Dmel\CG1951 LD39455p in Drosophila melanogaster

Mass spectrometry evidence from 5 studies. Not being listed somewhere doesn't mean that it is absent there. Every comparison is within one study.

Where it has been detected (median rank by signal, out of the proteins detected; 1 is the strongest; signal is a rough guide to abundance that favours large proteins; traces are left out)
S2R+ cells [no. 1700 of 4200 (1 study)]
prepupa [no. 3100 of 6900 (1 study)]
larva [no. 3200 of 5000 (1 study)]
testis [no. 3700 of 5700 (1 study)]

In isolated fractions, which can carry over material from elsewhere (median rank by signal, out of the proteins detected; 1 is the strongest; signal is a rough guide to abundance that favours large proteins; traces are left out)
S2 cells, lipid droplets [no. 1000 of 4100 (1 study)]

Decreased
Fl(2)d knockdown vs lacZ control knockdown [Drosophila S2R+ cells]: 1.5x (n=4)

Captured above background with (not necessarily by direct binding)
detour:GFP pull-down vs GFP alone [anti-GFP pull-downs from Drosophila S2 cells vs anti-GFP pull-downs from Drosophila S2 cells expressing GFP]: 24x (n=3)